# Homo sapiens NDUFAF6, NADH dehydrogenase (ubiquinone) complex I, assembly factor 6

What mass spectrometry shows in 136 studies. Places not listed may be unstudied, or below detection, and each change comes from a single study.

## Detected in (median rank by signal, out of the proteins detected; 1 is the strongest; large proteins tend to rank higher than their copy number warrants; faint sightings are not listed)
patient-derived tumoroids	no. 1000 of 6600 (1 study)
right ventricle myocardium	no. 890 of 2600 (1 study)
left ventricle myocardium	no. 920 of 2700 (1 study)
heart left ventricle	no. 1600 of 6800 (2 studies, 1000 to 2200)
myocardium	no. 1700 of 6000 (1 study)
skeletal muscle	no. 1500 of 4200 (3 studies, 180 to 1900)
left ventricle	no. 1600 of 5000 (5 studies, 1300 to 2600)
left atrium	no. 1800 of 5300 (1 study)
interventricular septum	no. 1900 of 5400 (1 study)
NCI-H660 cells	no. 2600 of 9500 (1 study)
OV231 cells	no. 2300 of 7200 (1 study)
right atrium	no. 2000 of 5200 (2 studies, 1800 to 2200)
sperm	no. 2400 of 6800 (2 studies, 2300 to 2500)
D283 Med cells	no. 3400 of 9600 (1 study)
heart	no. 2400 of 4300 (2 studies, 2000 to 2900)
SCaBER cells	no. 2700 of 5400 (1 study)
proximal tubular epithelial cells	no. 3000 of 6400 (1 study)
hippocampus	no. 2700 of 4700 (2 studies, 2600 to 2700)
bile duct	no. 2700 of 4600 (1 study)
PEO1 cells	no. 3100 of 6300 (1 study)
soleus muscle	no. 2400 of 3600 (1 study)
frontal cortex	no. 3000 of 5500 (2 studies, 1700 to 4300)
craniopharyngioma	no. 3000 of 5300 (1 study)
hepatocytes	no. 3000 of 5200 (2 studies, 2500 to 3600)
H460 cells	no. 3400 of 6500 (1 study)
KYSE-270 cells	no. 3800 of 8300 (1 study)
right atrial appendage	no. 2700 of 3900 (1 study)
OVCAR-3 cells	no. 4000 of 8700 (2 studies, 2300 to 5700)
lung tumor	no. 3600 of 6800 (2 studies, 3000 to 4100)
RKO cells	no. 3300 of 5900 (1 study)
substantia nigra	no. 3100 of 5000 (2 studies, 2700 to 3400)
BE(2)-C cells	no. 3800 of 7400 (1 study)
bladder cancer cell lines	no. 3100 of 4900 (1 study)
prostate cancer organoids	no. 3700 of 7100 (1 study)
TT cells	no. 4100 of 8100 (1 study)
MCF7 and T47D cells	no. 4000 of 7400 (1 study)
PSN1 cells	no. 4400 of 8900 (1 study)
iPSC-derived cardiomyocytes	no. 4400 of 8500 (2 studies, 2500 to 6300)
2-cell embryo	no. 3700 of 6100 (1 study)
Huh7 cells	no. 4700 of 9800 (3 studies, 3000 to 7300)
cardiac organoids	no. 3900 of 6600 (1 study)
prefrontal cortex	no. 4500 of 8500 (1 study)
induced pluripotent stem cells	no. 4300 of 8000 (3 studies, 3600 to 6100)
PANC-1 cells	no. 4300 of 7800 (1 study)
liver spheroids	no. 3800 of 5900 (1 study)
MCF10A cells	no. 4500 of 8300 (2 studies, 4100 to 4800)
CA1 region of hippocampus	no. 3600 of 5300 (1 study)
MV4-11 cells	no. 4500 of 8400 (2 studies, 3000 to 6100)
cortical organoids	no. 3900 of 6100 (1 study)
LNCaP cells	no. 4000 of 6600 (3 studies, 2800 to 4100)
jejunal enterocytes	no. 4000 of 6200 (1 study)
PC-3 cells	no. 4400 of 7500 (3 studies, 3800 to 5000)
MCF-7 cells	no. 4500 of 7700 (8 studies, middle half 4000 to 5000)
skin tumor	no. 4100 of 6500 (1 study)
HT-29 cells	no. 4200 of 6700 (2 studies, 2400 to 6000)
K562 cells	no. 4400 of 7200 (8 studies, middle half 4200 to 4800)
liver	no. 3900 of 5600 (3 studies, 2700 to 5100)
THP-1 cells	no. 4000 of 5900 (1 study)
SU.86.86 cells	no. 4700 of 7900 (1 study)
IMR-90 cells	no. 4600 of 7500 (1 study)
iPSC-derived neurons	no. 4900 of 8200 (2 studies, 4500 to 5200)
pancreatic cancer cells	no. 4300 of 6300 (1 study)
organotypic epidermis	no. 4500 of 6700 (1 study)
A549 cells	no. 4700 of 7200 (3 studies, 3000 to 6500)
HMC3 cells	no. 5000 of 8100 (2 studies, 4900 to 5200)
SW620 cells	no. 4500 of 6500 (1 study)
iPSC-derived macrophages	no. 5400 of 9100 (1 study)
SW1463 cells	no. 5300 of 8600 (1 study)
hippocampal graft (Homo sapiens with Mus musculus)	no. 5000 of 7600 (1 study)
T-ALL cells	no. 4900 of 7500 (1 study)
GP2d cells	no. 4700 of 6700 (1 study)
Jurkat cells	no. 5200 of 8300 (2 studies, 4700 to 5800)
SW480 cells	no. 5300 of 8500 (1 study)
COR-L24 cells	no. 5300 of 8500 (1 study)
CD4+ T cells	no. 5100 of 7700 (1 study)
HepG2 cells	no. 5400 of 8500 (3 studies, 5100 to 5500)
HCT116 cells	no. 5600 of 9100 (2 studies, 5000 to 6300)
SK-N-BE(2) cells	no. 5200 of 7600 (1 study)
HAP1 cells	no. 5400 of 8300 (2 studies, 5000 to 5900)
MDA-MB-231 cells	no. 5800 of 9500 (2 studies, 5800 to 5900)
cultured cancer cells	no. 5500 of 8300 (1 study)
1321N1 cells	no. 6300 of 11000 (1 study)
LS180 cells	no. 6400 of 11000 (1 study)
embryonic stem cells	no. 5800 of 8900 (1 study)
prostate cancer cells	no. 6100 of 9600 (1 study)
LPS141 cells	no. 5700 of 8200 (1 study)
embryoid bodies	no. 6100 of 8900 (1 study)
MDA-MB-468 cells	no. 6800 of 11000 (1 study)
HEK293 cells	no. 6800 of 11000 (1 study)
SK-MEL-28 cells	no. 6800 of 11000 (1 study)
Merkel cell carcinoma xenograft tumor (Homo sapiens with Mus musculus)	no. 7400 of 11000 (1 study)

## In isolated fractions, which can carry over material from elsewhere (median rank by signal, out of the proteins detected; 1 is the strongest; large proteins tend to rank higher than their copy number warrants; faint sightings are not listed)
K562 cells, mitochondria	no. 750 of 3100 (1 study)

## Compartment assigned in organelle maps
mitochondrion	U2OS cells, NCI-H1568 cells, NCI-H1975 cells, NCI-H2009 cells, NCI-H727 cells, liver, HEK293 cells
mitochondrial membrane	HCC827 cells, MCF7 cells, NCI-H322 cells, U251 cells

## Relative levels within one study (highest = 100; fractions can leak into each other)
HCC1419 cells 100, T47D cells 40, BT-20 cells 29, HCC38 cells 27, down to MDA-MB-157 cells 22
HCC2157 cells 100, HCC1599 cells 45, SUM185PE cells 42, HCC1937 cells 41, down to MDA-MB-468 cells 30
KYSE-270 cells 100, TT cells 87, SU.86.86 cells 53, COR-L24 cells 46
fractions of MDA-MB-231 cells: large extracellular vesicles 100, blebbisomes 99, motile vesicles 95, small extracellular vesicles 7

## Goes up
PNPLA3-I148M vs wild-type PNPLA3 — human Hep3B hepatoma cells with endogenous PNPLA3 (HiBiT-tagged) — 1.6-fold (n=8)
serum starvation (0.01% FBS, 1 day) vs complete medium — proliferative early-passage human IMR90 lung fibroblasts — 1.6-fold (n=3)
Ngn2-induced neurons (18 days) vs hiPSCs — human hiPSC-derived Ngn2-induced neurons vs human hiPSCs — 5.2-fold (n=2)
day 14 of neuronal induction vs undifferentiated iPSCs — human iPSC-derived cells carrying doxycycline-inducible NGN2, cultured feeder-free — 1.9-fold (n=3)
iPSC 201B7 vs parental dermal fibroblasts — human induced pluripotent stem cells 201B7 vs human dermal fibroblasts HDF1388 in culture — 2.2-fold (n=3)
day 60 vs day 5 of maturation, wild type — human iPSC-derived cardiomyocytes — 4.4-fold (n=3)
day 60 vs day 5 of maturation, cTnC D65A mutant — human iPSC-derived cardiomyocytes — 8.6-fold (n=3)
day 7 of neuronal differentiation vs undifferentiated iPSCs — human KOLF2.1J iPSCs differentiated into neurons in culture — 1.6-fold (n=5)
day 10 of neuronal differentiation vs undifferentiated iPSCs — human KOLF2.1J iPSCs differentiated into neurons in culture — 2-fold (n=5)
day 14 of neuronal differentiation vs undifferentiated iPSCs — human KOLF2.1J iPSCs differentiated into neurons in culture — 1.6-fold (n=5)
day 21 of neuronal differentiation vs undifferentiated iPSCs — human KOLF2.1J iPSCs differentiated into neurons in culture — 2-fold (n=5)
day 28 of neuronal differentiation vs undifferentiated iPSCs — human KOLF2.1J iPSCs differentiated into neurons in culture — 2.3-fold (n=5)
day 17 of differentiation vs day 0 iPSCs — human Ff-I01 iPSCs differentiated into hepatocyte-like cells in 2D culture — 2.9-fold (n=2)
day 21 of differentiation vs day 0 iPSCs — human Ff-I01 iPSCs differentiated into hepatocyte-like cells in 2D culture — 2-fold (n=3)
hepatocellular carcinoma tumor vs adjacent non-tumor tissue — liver tissue from patients with hepatocellular carcinoma — 1.9-fold (n=124)
hepatocellular carcinoma vs intrahepatic cholangiocarcinoma on normal liver — fresh-frozen tumour tissue from patients with liver or bile duct cancers — 4.7-fold (n=6)
STARD7 shRNA knockdown vs control shRNA — human MCF7 breast cancer cells — 1.5-fold (n=3)
500 nM brequinar (7 days) vs DMSO — human PaTu-8902 pancreatic cancer cells — 1.5-fold (n=3)
5 uM brequinar (7 days) vs DMSO — human PaTu-8902 pancreatic cancer cells — 1.7-fold (n=3)
compound T (48 h) vs DMSO — human PC3 cells — 1.6-fold (n=3)
day 8 vs day 0 of neuronal induction, 3D culture — human ReNcell neural stem cells differentiated into neurons — 1.7-fold (n=2)
day 18 vs day 0 of neuronal induction, 3D culture — human ReNcell neural stem cells differentiated into neurons — 1.8-fold (n=2)
differentiation for 10 days vs undifferentiated, wild type — human SH-SY5Y neuroblastoma cells — 2.1-fold (n=3)
long-term endurance training vs untrained, in men — vastus lateralis skeletal muscle of adult men — 1.4-fold (n=9)
long-term endurance training vs untrained, in women — vastus lateralis skeletal muscle of adult women — 1.4-fold (n=8)
SW620 vs SW480 cells — human SW620 colorectal adenocarcinoma cells vs human SW480 colorectal adenocarcinoma cells — 1.5-fold (n=3)
Semliki Forest virus infection vs mock — human THP-1 cells — 1.7-fold (n=4)
TBXT-inhibiting DARPin D4 vs control DARPin E3_5, both with non-targeting sgRNA — human UM-Chor1 chordoma cells expressing Cas9 — 1.8-fold (n=3)
TBXT-inhibiting DARPin D4 vs control DARPin E3_5, both with IGFBP3 knockout — human UM-Chor1 chordoma cells expressing Cas9 — 1.9-fold (n=3)

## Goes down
EBV infection (2 days) vs uninfected — primary B cells isolated from human peripheral blood and cultured — 1.5-fold (n=3)
EBV infection (4 days) vs uninfected — primary B cells isolated from human peripheral blood and cultured — 1.5-fold (n=3)
EBV infection (7 days) vs uninfected — primary B cells isolated from human peripheral blood and cultured — 1.5-fold (n=3)
EBV infection (14 days) vs uninfected — primary B cells isolated from human peripheral blood and cultured — 1.8-fold (n=3)
EBV infection (28 days) vs uninfected — primary B cells isolated from human peripheral blood and cultured — 1.9-fold (n=3)
PLD3 knockout vs wild type — human HMC3 microglia cells — 1.6-fold (n=3)
25 µM mitragynine (24 h) vs DMSO vehicle — human HT-29 colorectal adenocarcinoma cells — 2-fold (n=5)
50 µM mitragynine (24 h) vs DMSO vehicle — human HT-29 colorectal adenocarcinoma cells — 1.7-fold (n=5)
temozolomide for 6 days vs untreated — human U251 glioblastoma cells under continuous temozolomide treatment — quantified only in Day 0 (n=5)

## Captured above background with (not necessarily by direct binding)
Af1521 beads vs empty beads, with wild-type PARP14 expressed — Af1521 macrodomain pull-downs from human HEK293T cells expressing YFP-PARP14 vs empty control-bead pull-downs from human HEK293T cells expressing YFP-PARP14 — quantified only in WT Af1521 (n=5, technical repeats)
AFG3L2-His pull-down vs cells without His-tagged bait — anti-His pull-downs from human HEK293T Flp-In T-REx cells after DSP cross-linking and digitonin lysis — 3.6-fold (n=4)
AFG3L2 E408Q-His pull-down vs cells without His-tagged bait — anti-His pull-downs from human HEK293T Flp-In T-REx cells after DSP cross-linking and digitonin lysis — 3-fold (n=4)

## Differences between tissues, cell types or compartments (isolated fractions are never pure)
density fraction 7 (mitochondria-enriched EVs) vs fraction 4 (endo-lysosomal-enriched EVs) — extracellular vesicles isolated by density gradient from postmortem brain tissue of individuals with Alzheimer's disease — 4.8-fold higher (n=8)
membrane/organelle fraction vs cytosol, resting cells — Homo sapiens CD4+ T cells — 8.4-fold higher (n=3)
MoVes vs small EVs — extracellular vesicles from human MDA-MB-231 breast cancer cells — 14-fold higher (n=3)